**Neuron navigator 2 (Nav2) in Rattus norvegicus [A0A0G2K833]**

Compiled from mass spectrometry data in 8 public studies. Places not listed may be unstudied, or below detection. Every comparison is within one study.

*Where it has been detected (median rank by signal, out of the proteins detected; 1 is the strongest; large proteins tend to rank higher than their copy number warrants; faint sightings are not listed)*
  heart primordium | no. 2900 of 7200 (1 study)
  primitive heart tube | no. 3300 of 7100 (1 study)
  kidney | no. 3400 of 6500 (2 studies, 3200 to 3600)
  cardiomyocytes | no. 3300 of 5500 (1 study)
  heart | no. 3800 of 6700 (1 study)
  kidney tubules | no. 3800 of 5900 (1 study)
  INS-1E cells | no. 5000 of 10000 (1 study)

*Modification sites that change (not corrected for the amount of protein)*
  S1415 phosphorylation (A0A0G2K833): differentiated rat L6 myotubes | hyperosmotic stress vs untreated | 1.5× lower (n=3)
  S1861 phosphorylation (A0A0G2K833): differentiated rat L6 myotubes | DNP vs untreated | 6.5× higher (n=4)
  S1861 phosphorylation (A0A0G2K833): differentiated rat L6 myotubes | aripiprazole vs untreated | 1.6× higher (n=4)
  S1864 phosphorylation (A0A0G2K833): differentiated rat L6 myotubes | DNP vs untreated | 2.1× higher (n=4)
  S1864 phosphorylation (A0A0G2K833): differentiated rat L6 myotubes | hyperosmotic stress vs untreated | 1.7× lower (n=3)
  S565 phosphorylation (A0A0G2K833): differentiated rat L6 myotubes | DNP vs untreated | 6.2× higher (n=4)
  S567 phosphorylation (A0A0G2K833): differentiated rat L6 myotubes | DNP vs untreated | 2.7× higher (n=4)
  S790 phosphorylation (A0A0G2K833): differentiated rat L6 myotubes | DNP vs untreated | 2.7× lower (n=4)
  S790 phosphorylation (A0A0G2K833): differentiated rat L6 myotubes | hyperosmotic stress vs untreated | 1.7× lower (n=3)